APL4, AP-1 complex subunit gamma-1, Saccharomyces cerevisiae

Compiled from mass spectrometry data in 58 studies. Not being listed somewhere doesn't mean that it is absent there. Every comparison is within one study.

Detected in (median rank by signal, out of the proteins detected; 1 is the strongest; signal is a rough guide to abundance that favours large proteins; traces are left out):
- cultured cells — rank 1500 of 3500 (53 studies, middle half 1200 to 1900)
- meiotic cells — rank 1700 of 2600 (1 study)

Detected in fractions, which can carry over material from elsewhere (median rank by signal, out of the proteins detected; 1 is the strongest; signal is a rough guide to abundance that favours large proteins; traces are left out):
- cultured cells, insoluble fraction — rank 690 of 3000 (2 studies, 520 to 860)
- cultured cells, soluble fraction — rank 710 of 2700 (1 study)
- cultured cells, chromatin — rank 1000 of 4600 (1 study)
- cultured cells, 78,000 g pellet — rank 820 of 2800 (1 study)

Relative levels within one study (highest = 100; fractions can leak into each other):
- fractions of cultured cells: 78,000 g pellet 100, 24,000 g pellet 56, cytosol 48, 6,000 g pellet 47, down to 1,000 g pellet 31

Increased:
- tunicamycin (4 h) vs untreated, in wild-type Saccharomyces cerevisiae cells grown in SCD medium: 1.7x (n=4)
- 37 °C for 60 min vs 25 °C, Hsf1-depleted Msn2/4-deleted cells, in Saccharomyces cerevisiae cells: 1.6x (n=3)
- 5 h vs 0 h in sporulation medium, in diploid SK1 budding yeast cells: 1.6x (n=3)
- 2 ug/ml tunicamycin (3 h) vs untreated, in whole-cell homogenate of Saccharomyces cerevisiae (strain SSY122) cells grown in SCD medium: 1.5x (n=3)

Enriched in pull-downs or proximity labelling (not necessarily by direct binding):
- His-Hsc82 pull-down vs untagged strain pull-down, in cobalt-affinity pull-downs from UV-irradiated Saccharomyces cerevisiae W303 cells: 2.2x (n=3)

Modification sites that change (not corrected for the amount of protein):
- S7 phosphorylation (Q12028): 8 days of starvation vs exponential growth, both untreated, in Saccharomyces cerevisiae cells grown in SD medium: quantified only in day 8 untreated (n=3)